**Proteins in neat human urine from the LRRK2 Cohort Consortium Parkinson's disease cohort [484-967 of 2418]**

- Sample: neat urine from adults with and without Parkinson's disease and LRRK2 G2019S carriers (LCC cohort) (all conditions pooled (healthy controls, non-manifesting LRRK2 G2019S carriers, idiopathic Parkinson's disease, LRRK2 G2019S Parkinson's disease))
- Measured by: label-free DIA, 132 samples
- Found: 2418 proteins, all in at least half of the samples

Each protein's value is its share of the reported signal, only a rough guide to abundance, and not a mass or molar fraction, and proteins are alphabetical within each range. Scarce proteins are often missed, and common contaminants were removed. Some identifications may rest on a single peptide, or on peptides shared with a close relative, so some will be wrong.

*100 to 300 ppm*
gene	name
A2M	Alpha-2-macroglobulin
ABCC2	ATP-binding cassette sub-family C member 2
ANTXR1	Anthrax toxin receptor 1
CCN2	CCN family member 2
CD84	SLAM family member 5
CEACAM8	Cell adhesion molecule CEACAM8
CHMP5	Charged multivesicular body protein 5
CLMP	CXADR-like membrane protein
CNTN1	Contactin-1
COL1A2	Collagen alpha-2(I) chain
DHRS11	Dehydrogenase/reductase SDR family member 11
EPCAM	Epithelial cell adhesion molecule
FAM3C	Protein FAM3C
FBP1	Fructose-1,6-bisphosphatase 1
H2BC12/H2BC5/H2BC4/…	Histone H2B type 1-K
IGKV1-17	Immunoglobulin kappa variable 1-17
LCAT	Phosphatidylcholine-sterol acyltransferase
LYPLA2	Acyl-protein thioesterase 2
MGAM	Maltase-glucoamylase
MOCS2	Molybdopterin synthase sulfur carrier subunit
NECTIN3	Nectin-3
NUCB1	Nucleobindin-1
OPCML	Opioid-binding protein/cell adhesion molecule
PEBP4	Phosphatidylethanolamine-binding protein 4
PI3	Elafin
PIP5K1C	Phosphatidylinositol 4-phosphate 5-kinase type-1 gamma
PLD3	5'-3' exonuclease PLD3
PRDX2	Peroxiredoxin-2
PRR4	Proline-rich protein 4
RELT	Tumor necrosis factor receptor superfamily member 19L
SCPEP1	Retinoid-inducible serine carboxypeptidase
SERPINA4	Kallistatin
THBS4	Thrombospondin-4
TNFRSF12A	Tumor necrosis factor receptor superfamily member 12A
TSPAN1	Tetraspanin-1
VTCN1	V-set domain-containing T-cell activation inhibitor 1
YWHAB	14-3-3 protein beta/alpha

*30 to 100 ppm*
gene name	protein name
A2ML1	Alpha-2-macroglobulin-like protein 1
ACAT1	Acetyl-CoA acetyltransferase, mitochondrial
ACE	Angiotensin-converting enzyme
ACTN4	Alpha-actinin-4
ADAMDEC1	ADAM DEC1
ADAMTS2	A disintegrin and metalloproteinase with thrombospondin motifs 2
ADAMTSL2	ADAMTS-like protein 2
ADGRE5	Adhesion G protein-coupled receptor E5
ADGRF5	Adhesion G protein-coupled receptor F5
ADGRG1	Adhesion G-protein coupled receptor G1
ADGRL1	Adhesion G protein-coupled receptor L1
ADGRL4	Adhesion G protein-coupled receptor L4
ADIPOQ	Adiponectin
ADIRF	Adipogenesis regulatory factor
ADM	Pro-adrenomedullin
AFDN	Afadin
AHCY	Adenosylhomocysteinase
AHNAK	Neuroblast differentiation-associated protein AHNAK
AHNAK2	Protein AHNAK2
AKR1A1	Aldo-keto reductase family 1 member A1
AKR1B1	Aldo-keto reductase family 1 member B1
AKR1C3	Aldo-keto reductase family 1 member C3
ALDH1A1	Aldehyde dehydrogenase 1A1
ALDH9A1	4-trimethylaminobutyraldehyde dehydrogenase
ANXA11	Annexin A11
ANXA13	Annexin A13
ANXA4	Annexin A4
ANXA5	Annexin A5
ANXA7	Annexin A7
AOC1	Diamine oxidase [copper-containing]
APCS	Serum amyloid P-component
APOA4	Apolipoprotein A-IV
APOC2	Apolipoprotein C-II
APOM	Apolipoprotein M
AQP1	Aquaporin-1
AQP2	Aquaporin-2
ARMH4	Armadillo-like helical domain-containing protein 4
ASGR1	Asialoglycoprotein receptor 1
ASGR2	Asialoglycoprotein receptor 2
ATOX1	Copper transport protein ATOX1
ATP1A1	Sodium/potassium-transporting ATPase subunit alpha-1
ATP1B1	Sodium/potassium-transporting ATPase subunit beta-1
ATP6AP2	Renin receptor
AZU1	Azurocidin
B4GALT1	Beta-1,4-galactosyltransferase 1
B4GAT1	Beta-1,4-glucuronyltransferase 1
BANF1	Barrier-to-autointegration factor
BDH2	Dehydrogenase/reductase SDR family member 6
BGN	Biglycan
BMPR2	Bone morphogenetic protein receptor type-2
BROX	BRO1 domain-containing protein BROX
BTG3	Protein BTG3
C11orf54	Ester hydrolase C11orf54
C1orf159	Uncharacterized protein C1orf159
C6	Complement component C6
C6orf120	UPF0669 protein C6orf120
C9	Complement component C9
CA1	Carbonic anhydrase 1
CA2	Carbonic anhydrase 2
CADM2	Cell adhesion molecule 2
CALB1	Calbindin
CALCA	Calcitonin
CALR	Calreticulin
CANT1	Soluble calcium-activated nucleotidase 1
CAPNS1	Calpain small subunit 1
CBR1	Carbonyl reductase [NADPH] 1
CCN4	CCN family member 4
CCT3	T-complex protein 1 subunit gamma
CD160	CD160 antigen
CD177	CD177 antigen
CD300C	CMRF35-like molecule 6
CD300E	CMRF35-like molecule 2
CD33	Myeloid cell surface antigen CD33
CD34	Hematopoietic progenitor cell antigen CD34
CD40	Tumor necrosis factor receptor superfamily member 5
CD5L	CD5 antigen-like
CD9	CD9 antigen
CDC42	Cell division control protein 42 homolog
CDH16	Cadherin-16
CDH3	Cadherin-3
CDH6	Cadherin-6
CDHR2	Cadherin-related family member 2
CDHR5	Cadherin-related family member 5
CETP	Cholesteryl ester transfer protein
CFD	Complement factor D
CFH	Complement factor H
CFL1	Cofilin-1
CFL2	Cofilin-2
CHGA	Chromogranin-A
CHL1	Neural cell adhesion molecule L1-like protein
CHMP2B	Charged multivesicular body protein 2b
CHMP4B	Charged multivesicular body protein 4b
CILP	Cartilage intermediate layer protein 1
CILP2	Cartilage intermediate layer protein 2
CISD2	CDGSH iron-sulfur domain-containing protein 2
CKB	Creatine kinase B-type
CLEC7A	C-type lectin domain family 7 member A
CLIC1	Chloride intracellular channel protein 1
CLN5	Bis(monoacylglycero)phosphate synthase CLN5
CLSTN1	Calsyntenin-1
CMBL	Carboxymethylenebutenolidase homolog
CNDP2	Cytosolic non-specific dipeptidase
COL11A2	Collagen alpha-2(XI) chain
COL27A1	Collagen alpha-1(XXVII) chain
COL28A1	Collagen alpha-1(XXVIII) chain
COL4A1	Collagen alpha-1(IV) chain
COL4A5	Collagen alpha-5(IV) chain
COL5A2	Collagen alpha-2(V) chain
COMP	Cartilage oligomeric matrix protein
COPA	Coatomer subunit alpha
COTL1	Coactosin-like protein
CPZ	Carboxypeptidase Z
CREG1	Protein CREG1
CRISP3	Cysteine-rich secretory protein 3
CRYAB	Alpha-crystallin B chain
CRYL1	Lambda-crystallin homolog
CSPG5	Chondroitin sulfate proteoglycan 5
CST4	Cystatin-S
CSTB	Cystatin-B
CTSS	Cathepsin S
CTTN	Src substrate cortactin
CUTA	Protein CutA
CXCL12	Stromal cell-derived factor 1
CYBRD1	Plasma membrane ascorbate-dependent reductase CYBRD1
DAG1	Dystroglycan 1
DBI	Acyl-CoA-binding protein
DCHS1	Protocadherin-16
DCN	Decorin
DCTN2	Dynactin subunit 2
DCXR	L-xylulose reductase
DDAH1	N(G),N(G)-dimethylarginine dimethylaminohydrolase 1
DDC	Aromatic-L-amino-acid decarboxylase
DECR1	2,4-dienoyl-CoA reductase [(3E)-enoyl-CoA-producing], mitochondrial
DGCR2	Integral membrane protein DGCR2/IDD
DHX9	ATP-dependent RNA helicase A
DLK2	Protein delta homolog 2
DMBT1	Scavenger receptor cysteine-rich domain-containing protein DMBT1
DNMBP	Dynamin-binding protein
DPP4	Dipeptidyl peptidase 4
ECM1	Extracellular matrix protein 1
EDNRB	Endothelin receptor type B
EFCAB14	EF-hand calcium-binding domain-containing protein 14
EFNA1	Ephrin-A1
EFNA2	Ephrin-A2
EGLN3	Prolyl hydroxylase EGLN3
ELANE	Neutrophil elastase
ENG	Endoglin
EPHA1	Ephrin type-A receptor 1
EPHA7	Ephrin type-A receptor 7
EPHB2	Ephrin type-B receptor 2
EPHB3	Ephrin type-B receptor 3
EPHB6	Ephrin type-B receptor 6
EPS15L1	Epidermal growth factor receptor substrate 15-like 1
ERCC2	General transcription and DNA repair factor IIH helicase subunit XPD
EZR	Ezrin
F10	Coagulation factor X
F12	Coagulation factor XII
F5	Coagulation factor V
FABP3	Fatty acid-binding protein, heart
FAM151A	Protein FAM151A
FAM3B	Protein FAM3B
FCAMR	High affinity immunoglobulin alpha and immunoglobulin mu Fc receptor
FCER1A	High affinity immunoglobulin epsilon receptor subunit alpha
FCGBP	IgGFc-binding protein
FCN2	Ficolin-2
FDX1	Adrenodoxin, mitochondrial
FGB	Fibrinogen beta chain
FGFR2	Fibroblast growth factor receptor 2
FGFR3	Fibroblast growth factor receptor 3
FGG	Fibrinogen gamma chain
FGL2	Fibroleukin
FLNC	Filamin-C
FSTL1	Follistatin-related protein 1
FUCA1	Tissue alpha-L-fucosidase
FUCA2	Plasma alpha-L-fucosidase
FZD7/FZD2	Frizzled-7
FZD8	Frizzled-8
GAS1	Growth arrest-specific protein 1
GAS6	Growth arrest-specific protein 6
GDI2	Rab GDP dissociation inhibitor beta
GGACT	Gamma-glutamylaminecyclotransferase
GGCT	Gamma-glutamylcyclotransferase
GGT6	Glutathione hydrolase 6
GLA	Alpha-galactosidase A
GLG1	Golgi apparatus protein 1
GNB1	Guanine nucleotide-binding protein G(I)/G(S)/G(T) subunit beta-1
GNB2	Guanine nucleotide-binding protein G(I)/G(S)/G(T) subunit beta-2
GNG12	Guanine nucleotide-binding protein G(I)/G(S)/G(O) subunit gamma-12
GNG5	Guanine nucleotide-binding protein G(I)/G(S)/G(O) subunit gamma-5
GOT1	Aspartate aminotransferase, cytoplasmic
GP1BA	Platelet glycoprotein Ib alpha chain
GP2	Pancreatic secretory granule membrane major glycoprotein GP2
GPC1	Glypican-1
GPC3	Glypican-3
GPC4	Glypican-4
GPD1	Glycerol-3-phosphate dehydrogenase [NAD(+)], cytoplasmic
GPI	Glucose-6-phosphate isomerase
GPNMB	Transmembrane glycoprotein NMB
GPR180	Integral membrane protein GPR180
GPR37L1	G-protein coupled receptor 37-like 1
GPRC5A	Retinoic acid-induced protein 3
GPRC5B	G-protein coupled receptor family C group 5 member B
GRTP1	Growth hormone-regulated TBC protein 1
GSPT1	Eukaryotic peptide chain release factor GTP-binding subunit ERF3A
GSTA2	Glutathione S-transferase A2
GSTM2	Glutathione S-transferase Mu 2
GSTO1	Glutathione S-transferase omega-1
H3C1/H3-3A/H3-4/…	Histone H3.1
H4C1	Histone H4
HBD	Hemoglobin subunit delta
HGFAC	Hepatocyte growth factor activator serine protease
HLA-C	HLA class I histocompatibility antigen, C alpha chain
HMCN2	Hemicentin-2
HRAS	GTPase HRas
HRG	Histidine-rich glycoprotein
HSP90AA1	Heat shock protein HSP 90-alpha
HSP90AB1	Heat shock protein HSP 90-beta
HSP90AB4P	Putative heat shock protein HSP 90-beta 4
HSP90B1	Endoplasmin
HSPA2	Heat shock-related 70 kDa protein 2
HSPA5	Endoplasmic reticulum chaperone BiP
HSPA8	Heat shock cognate 71 kDa protein
ICAM1	Intercellular adhesion molecule 1
IDH1	Isocitrate dehydrogenase [NADP] cytoplasmic
IDH2	Isocitrate dehydrogenase [NADP], mitochondrial
IFI30	Gamma-interferon-inducible lysosomal thiol reductase
IFNAR2	Interferon alpha/beta receptor 2
IGFALS	Insulin-like growth factor-binding protein complex acid labile subunit
IGFBP5	Insulin-like growth factor-binding protein 5
IGFBP6	Insulin-like growth factor-binding protein 6
IGHV1-46	Immunoglobulin heavy variable 1-46
IGHV2-70D	Immunoglobulin heavy variable 2-70D
IGHV3-43D	Immunoglobulin heavy variable 3-43D
IGHV3-72	Immunoglobulin heavy variable 3-72
IGHV4-4	Immunoglobulin heavy variable 4-4
IGKV1-16	Immunoglobulin kappa variable 1-16
IGKV1-27	Immunoglobulin kappa variable 1-27
IGKV1-39/IGKV1D-39	Immunoglobulin kappa variable 1-39
IGKV1-5	Immunoglobulin kappa variable 1-5
IGKV1D-13/IGKV1-13	Immunoglobulin kappa variable 1D-13
IGKV1D-16	Immunoglobulin kappa variable 1D-16
IGKV6D-21	Immunoglobulin kappa variable 6D-21
IGLV2-14	Immunoglobulin lambda variable 2-14
IGLV2-8	Immunoglobulin lambda variable 2-8
IGLV3-1	Immunoglobulin lambda variable 3-1
IGLV5-45	Immunoglobulin lambda variable 5-45
IGLV7-46	Immunoglobulin lambda variable 7-46
IL10RB	Interleukin-10 receptor subunit beta
IL1RN	Interleukin-1 receptor antagonist protein
IL6ST	Interleukin-6 receptor subunit beta
INAFM1	Putative transmembrane protein INAFM1
ITGB1	Integrin beta-1
ITIH1	Inter-alpha-trypsin inhibitor heavy chain H1
ITM2B	Integral membrane protein 2B
IVL	Involucrin
JSRP1	Junctional sarcoplasmic reticulum protein 1
KHK	Ketohexokinase
KIRREL1	Kin of IRRE-like protein 1
KLRK1	NKG2-D type II integral membrane protein
L1CAM	Neural cell adhesion molecule L1
LAMA5	Laminin subunit alpha-5
LAMB2	Laminin subunit beta-2
LAMC1	Laminin subunit gamma-1
LAYN	Layilin
LDLR	Low-density lipoprotein receptor
LDLRAD3	Low-density lipoprotein receptor class A domain-containing protein 3
LEPR	Leptin receptor
LGALS3	Galectin-3
LGALS9	Galectin-9
LILRA3	Leukocyte immunoglobulin-like receptor subfamily A member 3
LILRA5	Leukocyte immunoglobulin-like receptor subfamily A member 5
LILRB4	Leukocyte immunoglobulin-like receptor subfamily B member 4
LINC03122	Uncharacterized protein encoded by LINC03122
LMTK3	Serine/threonine-protein kinase LMTK3
LRP1	Prolow-density lipoprotein receptor-related protein 1
LRP10	Low-density lipoprotein receptor-related protein 10
LRRC19	Leucine-rich repeat-containing protein 19
LSAMP	Limbic system-associated membrane protein
LTBR	Tumor necrosis factor receptor superfamily member 3
LY6H	Lymphocyte antigen 6H
LYPD3	Ly6/PLAUR domain-containing protein 3
MAN2B2	Epididymis-specific alpha-mannosidase
MANBA	Beta-mannosidase
MEGF8	Multiple epidermal growth factor-like domains protein 8
MENT	Protein MENT
MFAP5	Microfibrillar-associated protein 5
MIA3	Transport and Golgi organization protein 1 homolog
MMP11	Stromelysin-3
MMP2	72 kDa type IV collagenase
MMP7	Matrilysin
MMP9	Matrix metalloproteinase-9
MPO	Myeloperoxidase
MPST	3-mercaptopyruvate sulfurtransferase
MPZL1	Myelin protein zero-like protein 1
MSLN	Mesothelin
MSN	Moesin
MT1H	Metallothionein-1H
MUC20	Mucin-20
MVB12A	Multivesicular body subunit 12A
MYDGF	Myeloid-derived growth factor
MYLK	Myosin light chain kinase, smooth muscle
NADK	NAD kinase
NAGA	Alpha-N-acetylgalactosaminidase
NEO1	Neogenin
NFIC	Nuclear factor 1 C-type
NGLY1	Peptide-N(4)-(N-acetyl-beta-glucosaminyl)asparagine amidase
NHERF1	Na(+)/H(+) exchange regulatory cofactor NHE-RF1
NHLRC3	NHL repeat-containing protein 3
NOTCH1	Neurogenic locus notch homolog protein 1
NOTCH3	Neurogenic locus notch homolog protein 3
NSFL1C	NSFL1 cofactor p47
NXNL1	Nucleoredoxin-like protein 1
P0DOX4	Immunoglobulin epsilon heavy chain
PAM	Peptidyl-glycine alpha-amidating monooxygenase
PAPPA2	Pappalysin-2
PARK7	Parkinson disease protein 7
PCDH12	Protocadherin-12
PCDHGC3	Protocadherin gamma-C3
PCDHGC5	Protocadherin gamma-C5
PCOLCE2	Procollagen C-endopeptidase enhancer 2
PDCD6	Programmed cell death protein 6
PDCD6IP	Programmed cell death 6-interacting protein
PDGFB	Platelet-derived growth factor subunit B
PDGFRB	Platelet-derived growth factor receptor beta
PDZK1	Na(+)/H(+) exchange regulatory cofactor NHE-RF3
PDZK1IP1	PDZK1-interacting protein 1
PECAM1	Platelet endothelial cell adhesion molecule
PEF1	Peflin
PEPD	Xaa-Pro dipeptidase
PFN1	Profilin-1
PHPT1	14 kDa phosphohistidine phosphatase
PKM	Pyruvate kinase PKM
PLA2G15	Lysosomal phospholipase A and acyltransferase
PLAUR	Urokinase plasminogen activator surface receptor
PLEKHB1	Pleckstrin homology domain-containing family B member 1
PLXDC2	Plexin domain-containing protein 2
POR	NADPH--cytochrome P450 reductase
POTEJ	POTE ankyrin domain family member J
PPIB	Peptidyl-prolyl cis-trans isomerase B
PPT1	Palmitoyl-protein thioesterase 1
PRDX5	Peroxiredoxin-5, mitochondrial
PRDX6	Peroxiredoxin-6
PRELP	Prolargin
PRND	Prion-like protein doppel
PROM1	Prominin-1
PSG1	Pregnancy-specific beta-1-glycoprotein 1
PTGER3	Prostaglandin E2 receptor EP3 subtype
PTGR1	Prostaglandin reductase 1
PTPN9	Tyrosine-protein phosphatase non-receptor type 9
PTPRJ	Receptor-type tyrosine-protein phosphatase eta
PTPRN	Receptor-type tyrosine-protein phosphatase-like N
PTPRS	Receptor-type tyrosine-protein phosphatase S
QPRT	Nicotinate-nucleotide pyrophosphorylase [carboxylating]
RAB11B	Ras-related protein Rab-11B
RAB5C	Ras-related protein Rab-5C
RAC1	Ras-related C3 botulinum toxin substrate 1
RAP1B	Ras-related protein Rap-1b
RARRES2	Retinoic acid receptor responder protein 2
RBP5	Retinol-binding protein 5
RDX	Radixin
RGMA	Repulsive guidance molecule A
RIDA	2-iminobutanoate/2-iminopropanoate deaminase
RNF149	E3 ubiquitin-protein ligase RNF149
RNF167	E3 ubiquitin-protein ligase RNF167
RNH1	Ribonuclease inhibitor
RPL11	Large ribosomal subunit protein uL5
S100A10	Protein S100-A10
S100A12	Protein S100-A12
S100A2	Protein S100-A2
S100A7L2	Protein S100-A7-like 2
SCARF2	Scavenger receptor class F member 2
SCN1A	Sodium channel protein type 1 subunit alpha
SCNN1A	Epithelial sodium channel subunit alpha
SCNN1G	Epithelial sodium channel subunit gamma
SCUBE2	Signal peptide, CUB and EGF-like domain-containing protein 2
SDC2	Syndecan-2
SDC4	Syndecan-4
SDF4	45 kDa calcium-binding protein
SDK1	Protein sidekick-1
SELENBP1	Methanethiol oxidase
SELENOP	Selenoprotein P
SELL	L-selectin
SERPINB1	Leukocyte elastase inhibitor
SERPIND1	Heparin cofactor 2
SERPINF1	Pigment epithelium-derived factor
SFRP4	Secreted frizzled-related protein 4
SGSH	N-sulphoglucosamine sulphohydrolase
SHISA6	Protein shisa-6
SHISA7	Protein shisa-7
SHMT1	Serine hydroxymethyltransferase, cytosolic
SLC12A1	Solute carrier family 12 member 1
SLC12A2	Solute carrier family 12 member 2
SLC12A3	Solute carrier family 12 member 3
SLC27A2	Long-chain fatty acid transport protein 2
SLC28A1	Sodium/nucleoside cotransporter 1
SLC2A5	Solute carrier family 2, facilitated glucose transporter member 5
SLC39A10	Zinc transporter ZIP10
SLC3A2	Amino acid transporter heavy chain SLC3A2
SLITRK1	SLIT and NTRK-like protein 1
SLPI	Antileukoproteinase
SMR3B	Submaxillary gland androgen-regulated protein 3B
SOD1	Superoxide dismutase [Cu-Zn]
SORD	Sorbitol dehydrogenase
SORT1	Sortilin
SPINK5	Serine protease inhibitor Kazal-type 5
SPINT1	Kunitz-type protease inhibitor 1
SRI	Sorcin
ST6GAL2	Beta-galactoside alpha-2,6-sialyltransferase 2
STOM	Stomatin
TAF10	Transcription initiation factor TFIID subunit 10
TFF1	Trefoil factor 1
TGFBR1	TGF-beta receptor type-1
TGFBR2	TGF-beta receptor type-2
TGOLN2	Trans-Golgi network integral membrane protein 2
THBD	Thrombomodulin
TIMP2	Metalloproteinase inhibitor 2
TINAG	Tubulointerstitial nephritis antigen
TINAGL1	Tubulointerstitial nephritis antigen-like
TM7SF3	Transmembrane 7 superfamily member 3
TM9SF2	Transmembrane 9 superfamily member 2
TMEM106B	Transmembrane protein 106B
TMEM25	Transmembrane protein 25
TMEM273	Transmembrane protein 273
TMEM59	Transmembrane protein 59
TMPRSS2	Transmembrane protease serine 2
TMSB4X/TMSB10	Thymosin beta-4
TMT1A	Thiol S-methyltransferase TMT1A
TNC	Tenascin
TNFRSF10C	Tumor necrosis factor receptor superfamily member 10C
TNFRSF11A	Tumor necrosis factor receptor superfamily member 11A
TNFRSF17	Tumor necrosis factor receptor superfamily member 17
TNFRSF1B	Tumor necrosis factor receptor superfamily member 1B
TTLL12	Tubulin--tyrosine ligase-like protein 12
TTN	Titin
TUBA1A	Tubulin alpha-1A chain
TXNDC5	Thioredoxin domain-containing protein 5
TYMP	Thymidine phosphorylase
TYRO3	Tyrosine-protein kinase receptor TYRO3
UCHL1	Ubiquitin carboxyl-terminal hydrolase isozyme L1
VDAC1	Non-selective voltage-gated ion channel VDAC1
VIM	Vimentin
VPS4B	Vacuolar protein sorting-associated protein 4B
VSIG4	V-set and immunoglobulin domain-containing protein 4
VTA1	Vacuolar protein sorting-associated protein VTA1 homolog
XPNPEP2	Xaa-Pro aminopeptidase 2
YWHAE	14-3-3 protein epsilon
YWHAZ	14-3-3 protein zeta/delta